## ADGRL3, Adhesion G protein-coupled receptor L3 in Homo sapiens

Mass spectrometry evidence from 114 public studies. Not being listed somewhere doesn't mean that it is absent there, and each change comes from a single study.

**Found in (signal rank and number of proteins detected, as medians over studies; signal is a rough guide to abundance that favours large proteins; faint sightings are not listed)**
• iPSC-derived neural cells  no. 1200 of 8300 (1 study)
• cerebrospinal fluid  no. 420 of 970 (16 studies, middle half 370 to 470)
• COR-L24 cells  no. 1500 of 8500 (1 study)
• skeletal muscle  no. 1700 of 5100 (1 study)
• motor cortex  no. 1300 of 3000 (1 study)
• entorhinal cortex  no. 1700 of 4800 (1 study)
• midbrain organoids  no. 1200 of 2500 (1 study)
• CA1 region of hippocampus  no. 1900 of 5300 (1 study)
• perirhinal cortex  no. 1800 of 4900 (1 study)
• hippocampus  no. 1800 of 4200 (3 studies, 1500 to 2100)
• cortical organoids  no. 2000 of 4900 (3 studies, 1900 to 3200)
• temporal cortex  no. 2000 of 4800 (2 studies, 1700 to 2400)
• cerebral cortex  no. 2400 of 5600 (3 studies, 1600 to 2800)
• iPSC-derived neurons  no. 2700 of 6800 (4 studies, 2400 to 3000)
• white matter  no. 2800 of 6900 (1 study)
• embryoid bodies  no. 2900 of 7200 (1 study)
• parietal cortex  no. 2100 of 3700 (1 study)
• cerebellum  no. 2100 of 3500 (4 studies, 1600 to 2300)
• brain  no. 2700 of 5700 (2 studies, 2400 to 3000)
• iPSC-derived neuronal cells  no. 3200 of 7600 (1 study)
• premotor cortex  no. 2200 of 3700 (1 study)
• trophoblast stem cells  no. 2500 of 4400 (1 study)
• temporal lobe  no. 2300 of 3800 (1 study)
• induced neurons  no. 3300 of 7000 (4 studies, 2200 to 3600)
• frontal cortex  no. 2400 of 3900 (4 studies, 1100 to 3400)
• occipital cortex  no. 2500 of 3800 (1 study)
• high-grade glioma  no. 2800 of 4600 (1 study)
• brainstem  no. 2600 of 4000 (1 study)
• THP-1 cells  no. 3000 of 5100 (5 studies, 2500 to 4300)
• retinal pigment epithelium  no. 3600 of 7100 (1 study)
• medulloblastoma  no. 3900 of 8200 (1 study)
• medulloblastoma tumor  no. 4000 of 8300 (1 study)
• cerebral organoids  no. 3600 of 6800 (5 studies, 1800 to 4500)
• differentiated neural progenitor cells  no. 3500 of 5900 (1 study)
• SEM cells  no. 4100 of 8100 (1 study)
• iPSC-derived cortical neurons  no. 3500 of 5500 (2 studies, 2800 to 4100)
• iPSC-derived midbrain dopaminergic neurons  no. 3900 of 6800 (2 studies, 3700 to 4200)
• cardiac organoids  no. 4000 of 6600 (1 study)
• SUM159PT cells  no. 4000 of 6400 (1 study)
• iPSC-derived astrocytes (Homo sapiens with JC polyomavirus)  no. 4400 of 7600 (1 study)
• GSC456 glioblastoma stem cells  no. 4300 of 7000 (1 study)
• MAST109 cells  no. 5000 of 8700 (1 study)
• Mast97 cells  no. 5000 of 8700 (1 study)
• iPSC-derived dopaminergic neurons  no. 5000 of 8800 (1 study)
• iPSC-derived cardiomyocytes  no. 6000 of 11000 (1 study)
• KCNR cells  no. 6000 of 8700 (1 study)
• HEK293T cells  no. 6200 of 9200 (2 studies, 5900 to 6600)

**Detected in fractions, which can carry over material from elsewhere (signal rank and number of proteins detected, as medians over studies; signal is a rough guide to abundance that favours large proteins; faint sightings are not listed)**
• SEM cells, cell surface  no. 47 of 2400 (1 study)
• THP-1 cells, cell surface  no. 30 of 540 (1 study)
• MIA PaCa-2 cells, cell surface  no. 180 of 1300 (1 study)
• iPSC-derived astrocytes, extracellular vesicles  no. 520 of 3600 (1 study)
• iPSC-derived astrocytes, extracellular vesicles (Homo sapiens with JC polyomavirus)  no. 550 of 3600 (1 study)
• T128 cells, cell surface  no. 560 of 2800 (1 study)
• HEK293T cells, extracellular vesicles  no. 840 of 3400 (2 studies, 750 to 940)
• cerebral cortex, synaptoneurosomes  no. 1100 of 5400 (1 study)
• Expi293F cells, extracellular vesicles  no. 860 of 2900 (1 study)
• angular gyrus, sarkosyl-insoluble fraction  no. 1600 of 7500 (1 study)

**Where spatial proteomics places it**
• plasma membrane  U2OS cells, HEK293 cells
• nucleus (UniProt gives cell membrane and postsynaptic cell membrane)  NCI-H727 cells

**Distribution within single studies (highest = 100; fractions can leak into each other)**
• esophagus cancer cell lines 100, autonomic ganglia cancer cell lines 67, ovary cancer cell lines 48, endometrium cancer cell lines 37, down to pleura cancer cell lines 23
• embryoid bodies 100, induced pluripotent stem cells 16, foreskin fibroblasts 15
• SEM cells cell surface 100, SUP-B15 cells cell surface 1, REH cells cell surface 1, EBV B lymphoblastoid cells cell surface 1, down to KOPN-8 cells cell surface 1
• SEM cells 100, ALL-PO cells 45, MOLT-14 cells 45, MOLT-16 cells 37, down to SUP-B15 cells 11
• COR-L24 cells 100, TT cells 1

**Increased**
• day 25 vs day 0 of differentiation [human cerebral organoids derived from stem cells]: 1.4x (n=4)
• day 43 vs day 0 of differentiation [human cerebral organoids derived from stem cells]: 1.4x (n=4)
• day 70 vs day 0 of differentiation [human cerebral organoids derived from stem cells]: 2.2x (n=4)
• day 120 vs day 0 of differentiation [human cerebral organoids derived from stem cells]: 2.3x (n=4)
• cortical organoids (IDMA medium) vs undifferentiated iPSCs [10-week cortical organoids differentiated from human induced pluripotent stem cells vs human induced pluripotent stem cells (UCLiOO017-A-1 line)]: quantified only in IDMA organoid (n=3)
• cortical organoids (BrainPhys medium) vs undifferentiated iPSCs [10-week cortical organoids differentiated from human induced pluripotent stem cells vs human induced pluripotent stem cells (UCLiOO017-A-1 line)]: quantified only in BrainPhys organoid (n=3)
• 14 days of differentiation (PBS) vs undifferentiated [human neural stem cells differentiated in culture for 14 days vs human neural stem cells in culture]: 2.7x (n=3)
• embryoid bodies vs iPSCs [embryoid bodies differentiated from human hi12 iPSCs vs human hi12 induced pluripotent stem cells]: 6x (n=3)
• embryoid body differentiation vs undifferentiated stem cells [embryoid bodies differentiated from human H9 embryonic stem cells vs human H9 embryonic stem cells]: 3.3x (n=3)
• embryoid body differentiation vs undifferentiated stem cells [embryoid bodies differentiated from human HS980 embryonic stem cells vs human HS980 embryonic stem cells]: 3.2x (n=3)
• Ngn2-induced neurons (18 days) vs hiPSCs [human hiPSC-derived Ngn2-induced neurons vs human hiPSCs]: 9.8x (n=2)
• day 1 vs day 0 of neuronal differentiation [H9 human embryonic stem cells differentiating into induced neurons by NGN2 induction]: 2.5x (n=2)
• day 2 vs day 0 of neuronal differentiation [H9 human embryonic stem cells differentiating into induced neurons by NGN2 induction]: 2.7x (n=2)
• day 4 vs day 0 of neuronal differentiation [H9 human embryonic stem cells differentiating into induced neurons by NGN2 induction]: 4x (n=2)
• day 6 vs day 0 of neuronal differentiation [H9 human embryonic stem cells differentiating into induced neurons by NGN2 induction]: 4x (n=2); this study has 3 more such comparisons
• day 7 of neuronal induction vs undifferentiated iPSCs [human iPSC-derived cells carrying doxycycline-inducible NGN2, cultured feeder-free]: 16x (n=3)
• day 14 of neuronal induction vs undifferentiated iPSCs [human iPSC-derived cells carrying doxycycline-inducible NGN2, cultured feeder-free]: 14x (n=3)
• day 3 of neuronal differentiation vs undifferentiated iPSCs [human KOLF2.1J iPSCs differentiated into neurons in culture]: 2.9x (n=5)
• day 7 of neuronal differentiation vs undifferentiated iPSCs [human KOLF2.1J iPSCs differentiated into neurons in culture]: 16x (n=5)
• day 10 of neuronal differentiation vs undifferentiated iPSCs [human KOLF2.1J iPSCs differentiated into neurons in culture]: 20x (n=5)
• day 14 of neuronal differentiation vs undifferentiated iPSCs [human KOLF2.1J iPSCs differentiated into neurons in culture]: 27x (n=5); this study has 2 more such comparisons
• day 5 vs day 3 of doxycycline-induced NGN3 differentiation [human NGN3-inducible iPSC-derived neurons (NGN3m line) differentiated in culture]: quantified only in Day 5 (n=3)
• day 7 of differentiation vs day 0 iPSCs [human Ff-I01 iPSCs differentiated into hepatocyte-like cells in 2D culture]: 1.9x (n=3)
• day 11 of differentiation vs day 0 iPSCs [human Ff-I01 iPSCs differentiated into hepatocyte-like cells in 2D culture]: 3.2x (n=3)
• day 13 of differentiation vs day 0 iPSCs [human Ff-I01 iPSCs differentiated into hepatocyte-like cells in 2D culture]: 4.8x (n=3)
• day 17 of differentiation vs day 0 iPSCs [human Ff-I01 iPSCs differentiated into hepatocyte-like cells in 2D culture]: 13x (n=2)
• day 21 of differentiation vs day 0 iPSCs [human Ff-I01 iPSCs differentiated into hepatocyte-like cells in 2D culture]: 12x (n=3)
• day 15 of differentiation vs day 0, wild type [human LUHMES cells differentiated towards neurons in culture]: quantified only in WT day 15 (n=3)
• squamous cell carcinoma vs adenocarcinoma [early-stage non-small cell lung cancer tumours]: 1.5x (n=32)
• palbociclib (7 days) vs DMSO, in serum-containing medium [human MDA-MB-231 breast cancer cells]: 2.7x (n=2)
• palbociclib (7 days) vs DMSO, serum-free medium for the last 24 h [human MDA-MB-231 breast cancer cells]: 1.8x (n=3)
• MVA infection (12 h) vs mock-infected (12 h) [PMA-differentiated human THP-1 macrophages]: 1.9x (n=2)
• MVA infection with cytosine arabinoside (12 h) vs mock-infected (12 h) [PMA-differentiated human THP-1 macrophages]: 1.8x (n=2)

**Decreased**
• hypoxia (1% O2, 1 week) vs normoxia (21% O2) [human HEK293 wild-type cells]: 2.3x (n=3)
• TSPAN3 overexpression vs CD63 overexpression [extracellular vesicles from human HEK-293T cells]: 1.6x (n=3)
• MG132 vs DMSO in complete medium [human HEK293T cells]: 1.6x (n=4)
• MG132 vs DMSO in cysteine-free medium [human HEK293T cells]: 2.5x (n=4)
• TNFα and IL-1β stimulation (14 days) vs unstimulated [small extracellular vesicles from the supernatant of human iPSC-derived astrocytes]: 2.8x (n=5)
• 12 h after enzymatic dissociation vs undissociated monolayer [human induced pluripotent stem cell-derived retinal pigment epithelium monolayers]: 1.6x (n=3)
• 48 h after enzymatic dissociation vs undissociated monolayer [human induced pluripotent stem cell-derived retinal pigment epithelium monolayers]: 1.8x (n=3)
• CTCF degradation by IAA (12 h) vs untreated [human SEM B-cell acute lymphoblastic leukemia cells carrying an auxin-inducible degron on CTCF]: 1.6x (n=3)
• CTCF degradation by IAA (24 h) vs untreated [human SEM B-cell acute lymphoblastic leukemia cells carrying an auxin-inducible degron on CTCF]: 2.3x (n=3)
• CTCF degradation by IAA (48 h) vs untreated [human SEM B-cell acute lymphoblastic leukemia cells carrying an auxin-inducible degron on CTCF]: 2.7x (n=3)
• MPP8 knockout vs non-targeting control [human SK-N-BE2 neuroblastoma cells expressing Cas9]: quantified only in NTC control (n=3)
• Semliki Forest virus infection vs mock [human THP-1 cells]: 1.6x (n=4)
• temozolomide for 21 days vs untreated [human U251 glioblastoma cells under continuous temozolomide treatment]: 1.8x (n=5)

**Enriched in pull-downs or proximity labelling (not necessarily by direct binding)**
• biotinylated glycoproteins vs non-biotinylated background, parental cells [cell surface of human 293T cells]: 180x (n=4)
• biotinylated glycoproteins vs non-biotinylated background, TECPR2 mutant cells [cell surface of human 293T cells]: 590x (n=4)
• StcE E447D pull-down vs unenriched lysate [StcE E447D mucin pull-downs from human OVCAR-3 ovarian cancer cell lysate vs human OVCAR-3 ovarian cancer cell lysate]: 660x (n=3)

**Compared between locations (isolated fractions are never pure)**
• isolated cerebral vessels vs bulk cortical tissue [cortical brain tissue of healthy adult humans]: 2.3x lower (n=4)
• extracellular vesicles vs input CSF [Homo sapiens cerebrospinal fluid]: 5.1x lower (n=2, technical repeats)
• nucleus vs cytosol [human neural stem cells]: 2.2x higher (n=4)

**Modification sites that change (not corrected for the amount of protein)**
• S1395 phosphorylation (Q9HAR2): 1 day vs 0 min of differentiation [human pluripotent stem cells differentiating into cerebral organoids]: 2.3x higher (n=4)
• S1395 phosphorylation (Q9HAR2): 4 days vs 0 min of differentiation [human pluripotent stem cells differentiating into cerebral organoids]: 5.2x higher (n=4)
• S1395 phosphorylation (Q9HAR2): 8 days vs 0 min of differentiation [human pluripotent stem cells differentiating into cerebral organoids]: 6.7x higher (n=4)
• S1419 phosphorylation (Q9HAR2): 1 day vs 0 min of differentiation [human pluripotent stem cells differentiating into cerebral organoids]: 2x higher (n=4)
• S1419 phosphorylation (Q9HAR2): 4 days vs 0 min of differentiation [human pluripotent stem cells differentiating into cerebral organoids]: 4.4x higher (n=4)
• S1419 phosphorylation (Q9HAR2): 8 days vs 0 min of differentiation [human pluripotent stem cells differentiating into cerebral organoids]: 5.4x higher (n=4)